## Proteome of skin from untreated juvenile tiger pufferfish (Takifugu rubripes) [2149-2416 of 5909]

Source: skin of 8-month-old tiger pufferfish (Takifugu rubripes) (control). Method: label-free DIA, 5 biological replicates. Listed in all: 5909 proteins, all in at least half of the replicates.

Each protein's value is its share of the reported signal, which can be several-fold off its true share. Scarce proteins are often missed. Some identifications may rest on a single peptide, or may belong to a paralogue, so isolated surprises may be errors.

| Gene or accession | Name | Share (ppm) | Detected in |
| --- | --- | --- | --- |
| A0A3B5KNF8 | COP9 signalosome complex subunit 8 | 26 | 5/5 |
| UTRN | Dystrophin | 26 | 5/5 |
| A0A674MIX5 | Dihydropyrimidinase like 5b | 26 | 5/5 |
| npm3 | Nucleophosmin/nucleoplasmin 3 | 26 | 5/5 |
| zbtb8os | Protein archease | 26 | 5/5 |
| A0A674ML84 | Cleavage and polyadenylation specificity factor subunit 6 | 26 | 5/5 |
| qki | QKI, KH domain containing RNA binding | 26 | 5/5 |
| polr2d | RNA polymerase II subunit D | 26 | 5/5 |
| LOC101071345 | Signal transducer and activator of transcription | 26 | 5/5 |
| LOC101073539 | UTP--glucose-1-phosphate uridylyltransferase | 26 | 5/5 |
| rpl21 | 60S ribosomal protein L21 | 26 | 5/5 |
| LOC101064990 | Titin | 26 | 5/5 |
| A0A674P745 | Phosphoserine phosphatase | 26 | 5/5 |
| me1 | Malic enzyme | 26 | 5/5 |
| txnl1 | Thioredoxin like 1 | 26 | 5/5 |
| A0A674N3P4 | 3'-phosphoadenosine 5'-phosphosulfate synthase 2a | 26 | 5/5 |
| atg3 | Ubiquitin-like-conjugating enzyme ATG3 | 26 | 5/5 |
| RANBP2 | E3 SUMO-protein ligase RanBP2 | 26 | 5/5 |
| PrP-like | Prion protein | 26 | 5/5 |
| stam2 | Signal transducing adaptor molecule 2 | 26 | 5/5 |
| A0A674MX14 | Dehydrogenase/reductase (SDR family) member 12 | 26 | 5/5 |
| LOC101064326 | Protein FAM49A-like | 26 | 5/5 |
| lhpp | Phospholysine phosphohistidine inorganic pyrophosphate phosphatase | 26 | 5/5 |
| LOC101068929 | Unconventional myosin-Ic-like | 26 | 5/5 |
| hspb8 | Heat shock protein family B (small) member 8 | 26 | 5/5 |
| ddx46 | Pre-mRNA-processing ATP-dependent RNA helicase PRP5 | 26 | 5/5 |
| LOC101062938 | Rho GTPase-activating protein 12 | 26 | 5/5 |
| aida | Axin interactor, dorsalization associated | 26 | 5/5 |
| A0A674M9G5 | Canopy FGF signaling regulator 2 | 26 | 5/5 |
| LOC101072736 | Ras-related protein Rab-18 | 26 | 5/5 |
| LOC101068338 | Sodium/potassium-transporting ATPase subunit beta | 26 | 5/5 |
| paip1 | Poly(A) binding protein interacting protein 1 | 26 | 5/5 |
| NUP62 | Nucleoporin 62 | 26 | 5/5 |
| NUP210 | Nucleoporin 210 | 26 | 5/5 |
| igf2bp2 | Insulin like growth factor 2 mRNA binding protein 2 | 26 | 5/5 |
| xrn2 | 5'-3' exoribonuclease | 26 | 5/5 |
| A0A674MBW2 | Hypoxanthine phosphoribosyltransferase | 26 | 5/5 |
| rae1 | Rae1 protein homolog | 26 | 5/5 |
| pabpn1 | Poly(A) binding protein nuclear 1 | 26 | 5/5 |
| LOC105416438 | Parvalbumin | 26 | 5/5 |
| LOC115250603 | CD48 antigen-like | 25 | 5/5 |
| inpp1 | Si:ch211-160o17.2 | 25 | 5/5 |
| LOC115246522 | GTPase-activating protein and VPS9 domain-containing protein 1-like | 25 | 5/5 |
| lman2 | Lectin, mannose binding 2 | 25 | 5/5 |
| LOC101077340 | Stromal interaction molecule 1-like | 25 | 5/5 |
| bccip | Protein BCCIP homolog | 25 | 5/5 |
| MIPEP | Mitochondrial intermediate peptidase | 25 | 5/5 |
| pgm2 | Phosphoglucomutase 2 | 25 | 5/5 |
| LOC101061042 | RNA-binding protein 4.1-like | 25 | 5/5 |
| gclm | GCS light chain | 25 | 5/5 |
| mrpl12 | Mitochondrial ribosomal protein L12 | 25 | 5/5 |
| A0A674N3U0 | RAB24, member RAS oncogene family | 25 | 4/5 |
| amt | Aminomethyltransferase | 25 | 5/5 |
| LOC101071455 | EH domain-containing protein 3 | 25 | 5/5 |
| A0A674MCE7 | Pyridoxal-dependent decarboxylase domain-containing protein 1 | 25 | 5/5 |
| A0A674MIM8 | Uncharacterized protein | 25 | 5/5 |
| AKR1D1 | Aldo-keto reductase family 1 member D1 | 25 | 5/5 |
| LOC101078017 | Oxysterol-binding protein | 25 | 5/5 |
| ndufb10 | NADH dehydrogenase [ubiquinone] 1 beta subcomplex subunit 10 | 25 | 5/5 |
| EPN2 | Epsin 2 | 25 | 5/5 |
| LOC101061384 | Apoptotic chromatin condensation inducer in the nucleus | 25 | 5/5 |
| LOC100049638 | Neurolin-b | 25 | 5/5 |
| LOC101067607 | Cytochrome c oxidase subunit 5B, mitochondrial-like | 25 | 3/5 |
| trax | Translin-associated protein X | 25 | 5/5 |
| LOC101075629 | Receptor-type tyrosine-protein phosphatase F | 25 | 5/5 |
| asl | Argininosuccinate lyase | 25 | 5/5 |
| A0A674MUQ6 | Acylamino-acid-releasing enzyme | 25 | 5/5 |
| syf2 | Pre-mRNA-splicing factor SYF2 | 25 | 5/5 |
| PABP | Polyadenylate-binding protein | 25 | 5/5 |
| rufy3 | RUN and FYVE domain containing 3 | 25 | 5/5 |
| LRP1 | Low-density lipoprotein receptor-related protein 1 | 25 | 5/5 |
| phex | Phosphate regulating endopeptidase homolog X-linked | 25 | 5/5 |
| cpne1 | Copine I | 25 | 5/5 |
| A0A3B5K7P9 | Caveolae associated protein 4b | 25 | 5/5 |
| DPP9 | dipeptidyl-peptidase IV | 25 | 5/5 |
| srp54 | Signal recognition particle 54 kDa protein | 25 | 5/5 |
| PPP1CC | Serine/threonine-protein phosphatase | 25 | 5/5 |
| parp1 | Poly [ADP-ribose] polymerase | 25 | 5/5 |
| PODN | Podocan | 25 | 5/5 |
| H2U2R8 | Small ribosomal subunit protein uS14 | 25 | 5/5 |
| atp6v1f | V-type proton ATPase subunit F | 25 | 5/5 |
| tfrc | Transferrin receptor protein 1 | 25 | 5/5 |
| LOC105419235 | Uncharacterized protein | 24 | 5/5 |
| g3bp2 | G3BP stress granule assembly factor 2 | 24 | 5/5 |
| ndufb6 | NADH dehydrogenase [ubiquinone] 1 beta subcomplex subunit 6 | 24 | 5/5 |
| cldn1 | Claudin | 24 | 5/5 |
| chmp3 | Charged multivesicular body protein 3 | 24 | 5/5 |
| BZW1 | Basic leucine zipper and W2 domains 1 | 24 | 5/5 |
| LOC101067934 | Ras-related protein Rab-25-like | 24 | 5/5 |
| apmap | Adipocyte plasma membrane-associated protein | 24 | 5/5 |
| TMOD1 | Tropomodulin 1 | 24 | 5/5 |
| A0A674P7I3 | Golgi brefeldin A resistant guanine nucleotide exchange factor 1 | 24 | 5/5 |
| gp91phox | Cytochrome b-245 heavy chain | 24 | 5/5 |
| gps1 | G protein pathway suppressor 1 | 24 | 5/5 |
| LOC101078409 | Sorting and assembly machinery component 50 homolog B | 24 | 5/5 |
| sec31a | Protein transport protein Sec31A | 24 | 5/5 |
| LOC101079122 | Integrin alpha-X-like | 24 | 5/5 |
| LOC101071645 | Ribosomal protein S6 kinase | 24 | 5/5 |
| COQ7 | 5-demethoxyubiquinone hydroxylase, mitochondrial | 24 | 5/5 |
| sae1 | SUMO-activating enzyme subunit 1 | 24 | 5/5 |
| LOC101065591 | Gasdermin-E-like | 24 | 5/5 |
| LOC101066528 | Niban-like protein 1 | 24 | 5/5 |
| LOC101075325 | CD97 antigen-like | 24 | 5/5 |
| EIF2C3 | Protein argonaute-3 | 24 | 5/5 |
| A0A6D2YA04 | Phosphatidylinositol transfer protein alpha isoform | 24 | 5/5 |
| A0A3B5KKW6 | Leucine rich repeat (in FLII) interacting protein 1a | 24 | 5/5 |
| HDAC3 | Histone deacetylase 3 | 24 | 5/5 |
| abce1 | ATP binding cassette subfamily E member 1 | 24 | 5/5 |
| A0A674P0X1 | Transmembrane 9 superfamily member | 24 | 5/5 |
| pdap1 | PDGFA associated protein 1 | 24 | 5/5 |
| LOC101065611 | Serine/arginine-rich splicing factor 11-like | 24 | 5/5 |
| LOC101064166 | Rho-related GTP-binding protein RhoA-B-like | 24 | 5/5 |
| A0A674MIZ0 | N-ethylmaleimide-sensitive factor attachment protein, alpha b | 24 | 5/5 |
| FERMT1 | Fermitin family member 1 | 24 | 5/5 |
| A0A674N275 | Collagen, type XXVIII, alpha 2a | 24 | 5/5 |
| A0A674NVU5 | Basic leucine zipper and W2 domains 1b | 24 | 5/5 |
| sephs1 | Selenide, water dikinase 1 | 24 | 5/5 |
| LOC101069598 | Nucleobindin-1 | 24 | 5/5 |
| ubtf | Upstream binding transcription factor | 24 | 5/5 |
| TMEM43 | Transmembrane protein 43 | 24 | 5/5 |
| micall1 | MICAL like 1 | 24 | 5/5 |
| faf1 | Fas associated factor 1 | 24 | 5/5 |
| LOC101079704 | Uncharacterized LOC101079704 | 24 | 5/5 |
| alg5 | dolichyl-phosphate beta-glucosyltransferase | 24 | 5/5 |
| pithd1 | PITH domain containing 1 | 24 | 5/5 |
| bub3 | Mitotic checkpoint protein BUB3 | 24 | 5/5 |
| LOC115246826 | Glycine N-methyltransferase | 24 | 5/5 |
| nup35 | Nucleoporin NUP53 | 24 | 5/5 |
| SNCA | Alpha-synuclein | 24 | 5/5 |
| LOC115249597 | Uncharacterized LOC115249597 | 24 | 5/5 |
| lage3 | L antigen family member 3 | 24 | 5/5 |
| LOC101074756 | Thrombospondin type-1 domain-containing protein 4-like | 24 | 5/5 |
| gcat | Glycine C-acetyltransferase | 24 | 5/5 |
| LOC101066456 | Ubiquitin-associated protein 2-like | 24 | 5/5 |
| LOC101062052 | C1q domain-containing protein | 24 | 5/5 |
| ALDH1L2 | 10-formyltetrahydrofolate dehydrogenase | 24 | 5/5 |
| LSAMP | Limbic system associated membrane protein | 24 | 5/5 |
| LOC101065271 | Supervillin-like | 24 | 5/5 |
| A0A3B5KEN2 | RAB6A, member RAS oncogene family | 24 | 5/5 |
| MAPK13 | mitogen-activated protein kinase | 24 | 5/5 |
| enoph1 | Enolase-phosphatase E1 | 24 | 5/5 |
| mroh1 | Maestro heat like repeat family member 1 | 24 | 5/5 |
| LOC101072548 | Phosphatidylinositol-binding clathrin assembly protein-like | 24 | 5/5 |
| plin6 | Perilipin 6 | 24 | 5/5 |
| A0A674PKX4 | Carboxypeptidase | 24 | 5/5 |
| snrpc | U1 small nuclear ribonucleoprotein C | 24 | 5/5 |
| mccc2 | methylcrotonoyl-CoA carboxylase | 23 | 5/5 |
| DDX6 | RNA helicase | 23 | 5/5 |
| PKR2 | Double-stranded RNA activated kinase | 23 | 5/5 |
| H2T9S4 | CUB domain containing protein 1a | 23 | 5/5 |
| ACLY | ATP-citrate synthase | 23 | 5/5 |
| LOC101067429 | Sorting nexin-18-like | 23 | 5/5 |
| appl2 | Adaptor protein, phosphotyrosine interacting with PH domain and leucine zipper 2 | 23 | 5/5 |
| A0A674N001 | Ig-like domain-containing protein | 23 | 5/5 |
| LOC101074511 | Integrin-linked protein kinase-like | 23 | 5/5 |
| A0A674MZX8 | Enoyl-CoA delta isomerase 2 | 23 | 5/5 |
| rmdn1 | Regulator of microtubule dynamics protein 1 | 23 | 5/5 |
| LOC101069768 | Spectrin beta chain | 23 | 5/5 |
| COPS6 | COP9 signalosome complex subunit 6 | 23 | 5/5 |
| adamts13 | ADAM metallopeptidase with thrombospondin type 1 motif 13 | 23 | 5/5 |
| lrrc57 | Leucine rich repeat containing 57 | 23 | 5/5 |
| LOC101067360 | Tetraspanin | 23 | 5/5 |
| LOC101061147 | C1q domain-containing protein | 23 | 5/5 |
| nop56 | Nucleolar protein 56 | 23 | 5/5 |
| MAN1A1 | alpha-1,2-Mannosidase | 23 | 5/5 |
| LOC101077796 | Procollagen C-endopeptidase enhancer 2 | 23 | 5/5 |
| otub1b | Ubiquitin thioesterase | 23 | 5/5 |
| LOC101078365 | MOB-like protein phocein | 23 | 5/5 |
| GOLGA4 | Golgin A4 | 23 | 5/5 |
| mpi | Mannose-6-phosphate isomerase | 23 | 5/5 |
| rent1 | Putative regulator of nonsense transcripts 1 | 23 | 5/5 |
| rock2 | Rho-associated protein kinase | 23 | 5/5 |
| hsd17b14 | Hydroxysteroid 17-beta dehydrogenase 14 | 23 | 5/5 |
| LOC101071041 | Trypsin-3-like | 23 | 5/5 |
| ITGB2 | Integrin beta | 23 | 5/5 |
| ilf2 | Interleukin enhancer binding factor 2 | 23 | 5/5 |
| btd | Biotinidase | 23 | 5/5 |
| CCL28 | Chemokine interleukin-8-like domain-containing protein | 23 | 5/5 |
| POLDIP3 | Polymerase (DNA-directed), delta interacting protein 3 | 23 | 5/5 |
| grpel1 | GrpE protein homolog | 23 | 5/5 |
| fabp1 | Fatty acid-binding protein, liver-type | 23 | 3/5 |
| OSBP1 | Oxysterol-binding protein | 23 | 5/5 |
| LOC101073553 | Phospholipase B-like | 23 | 5/5 |
| dpm1 | Dolichol-phosphate mannosyltransferase subunit 1 | 23 | 5/5 |
| LOC105417217 | Protein rapunzel-like | 23 | 5/5 |
| pros1 | Vitamin K-dependent protein S | 23 | 5/5 |
| H2U3A8 | Lectin, mannose-binding, 1 | 23 | 5/5 |
| RAP1GDS1 | Rap1 GTPase-GDP dissociation stimulator 1 | 23 | 5/5 |
| PNMT | Phenylethanolamine N-methyltransferase | 23 | 5/5 |
| cstf2 | Cleavage stimulation factor subunit 2 | 23 | 5/5 |
| LOC101078729 | Spindle assembly checkpoint kinase-like | 23 | 5/5 |
| ptpn23 | Protein tyrosine phosphatase non-receptor type 23 | 23 | 5/5 |
| nmt1a | Glycylpeptide N-tetradecanoyltransferase | 23 | 5/5 |
| lzic | Protein LZIC | 23 | 5/5 |
| naa10 | N-terminal amino-acid N(alpha)-acetyltransferase NatA | 23 | 5/5 |
| LOC101075688 | phosphoethanolamine N-methyltransferase | 23 | 5/5 |
| pdhx | Dihydrolipoamide acetyltransferase component of pyruvate dehydrogenase complex | 23 | 5/5 |
| LMOD1 | Leiomodin 1 | 23 | 5/5 |
| A0A674MV15 | CCHC-type zinc finger nucleic acid binding protein | 23 | 5/5 |
| srsf4 | Serine and arginine rich splicing factor 4 | 23 | 5/5 |
| cdv3 | CDV3 homolog | 23 | 5/5 |
| sf3a2 | Splicing factor 3a subunit 2 | 23 | 5/5 |
| LOC101079640 | Aldose 1-epimerase | 23 | 5/5 |
| cmas | N-acylneuraminate cytidylyltransferase | 23 | 5/5 |
| dapl1 | Death associated protein like 1 | 23 | 5/5 |
| PTGR3 | Zinc binding alcohol dehydrogenase domain containing 2 | 23 | 5/5 |
| cse1l | Exportin-2 | 23 | 5/5 |
| HNRNPH3 | Heterogeneous nuclear ribonucleoprotein H3 | 23 | 5/5 |
| LOC101077689 | Splicing factor U2AF 35 kDa subunit | 23 | 5/5 |
| LOC101073537 | Pyrroline-5-carboxylate reductase | 23 | 5/5 |
| EIF4G3 | Eukaryotic translation initiation factor 4 gamma, 3a | 23 | 5/5 |
| babam1 | BRISC and BRCA1-A complex member 1 | 22 | 5/5 |
| LOC101076806 | Protein canopy homolog 3 | 22 | 5/5 |
| ncald | Neurocalcin delta | 22 | 5/5 |
| ndufb7 | NADH dehydrogenase [ubiquinone] 1 beta subcomplex subunit 7 | 22 | 5/5 |
| A0A674MM83 | V-rel avian reticuloendotheliosis viral oncogene homolog A | 22 | 5/5 |
| A0A674NR34 | Signal peptidase complex subunit 2 | 22 | 5/5 |
| PLD3 | 5'-3' exonuclease PLD3 | 22 | 5/5 |
| TLE3 | TLE family member 3, transcriptional corepressor a | 22 | 5/5 |
| cfap58 | Cilia and flagella associated protein 58 | 22 | 5/5 |
| SEC31B | Protein transport protein Sec31A-like | 22 | 5/5 |
| RAD23B | UV excision repair protein RAD23 | 22 | 5/5 |
| LOC101064505 | Calmodulin-alpha-like | 22 | 5/5 |
| hibch | 3-hydroxyisobutyryl-CoA hydrolase | 22 | 5/5 |
| pgp | Glycerol-3-phosphate phosphatase | 22 | 5/5 |
| xrcc5 | X-ray repair cross-complementing protein 5 | 22 | 5/5 |
| LOC101065520 | Serpin H1-like | 22 | 5/5 |
| si:dkeyp-77h1.4 | Si:dkeyp-77h1.4 | 22 | 5/5 |
| tpr | Translocated promoter region, nuclear basket protein | 22 | 5/5 |
| aip | peptidylprolyl isomerase | 22 | 5/5 |
| LOC101066137 | C-terminal-binding protein 1-like | 22 | 5/5 |
| GNAS | Guanine nucleotide-binding protein G(s) subunit alpha | 22 | 5/5 |
| mccc1 | Methylcrotonoyl-CoA carboxylase 1 | 22 | 5/5 |
| arl3 | ADP-ribosylation factor-like protein 3 | 22 | 5/5 |
| LOC101071011 | Protein LSM14 homolog A-like | 22 | 5/5 |
| ADRM1 | Adhesion regulating molecule 1 | 22 | 5/5 |
| smyd1 | [histone H3]-lysine(4) N-trimethyltransferase | 22 | 5/5 |
| WARS1 | Tryptophan--tRNA ligase, cytoplasmic | 22 | 5/5 |
| NUP54 | Nucleoporin 54 | 22 | 5/5 |
| A0A674MB60 | Apoptotic chromatin condensation inducer 1b | 22 | 5/5 |
| ddx23 | RNA helicase | 22 | 5/5 |
| thoc1 | THO complex 1 | 22 | 5/5 |
| stx10 | Syntaxin 10 | 22 | 5/5 |
| lrrc47 | Leucine rich repeat containing 47 | 22 | 5/5 |
| A0A3B5KBL3 | Ubiquitin-like domain-containing protein | 22 | 5/5 |
| bcap29 | Endoplasmic reticulum transmembrane protein | 22 | 5/5 |
| thrap3b | Thyroid hormone receptor associated protein 3b | 22 | 5/5 |
| LOC101066870 | Cytochrome c oxidase subunit NDUFA4-like | 22 | 5/5 |
| hint2 | Histidine triad nucleotide binding protein 2 | 22 | 5/5 |
| P3H1 | procollagen-proline 3-dioxygenase | 22 | 5/5 |
| A0A674MHT0 | NACHT domain-containing protein | 22 | 5/5 |
| slc46a1 | Proton-coupled folate transporter | 22 | 5/5 |
| A0A3B5K3V8 | VWFD domain-containing protein | 22 | 4/5 |
| c8h7orf57 | Chromosome 8 C7orf57 homolog | 22 | 5/5 |
| leng9 | Leukocyte receptor cluster member 9 | 22 | 5/5 |
| ddx42 | RNA helicase | 22 | 5/5 |
| LOC101078277 | Epithelial membrane protein 2-like | 22 | 5/5 |
| spryd4 | SPRY domain containing 4 | 22 | 5/5 |
| LOC101068554 | FACT complex subunit | 22 | 5/5 |
| LOC101062737 | Ubiquitin-like protein 4A | 22 | 5/5 |
| LOC101078539 | Beta,beta-carotene 15,15'-dioxygenase-like | 22 | 5/5 |
| m6pr | Mannose-6-phosphate receptor, cation dependent | 22 | 5/5 |
| H2U518 | Protein kinase C and casein kinase substrate in neurons 2 | 22 | 5/5 |
| LOC101079871 | Tubulin alpha chain | 22 | 5/5 |
| wdfy1 | WD repeat and FYVE domain containing 1 | 22 | 5/5 |
| LOC101079983 | Protein farnesyltransferase subunit beta | 22 | 5/5 |
| LOC101074108 | Laminin subunit beta-2 | 22 | 5/5 |
| gpc4 | Glypican 4 | 22 | 5/5 |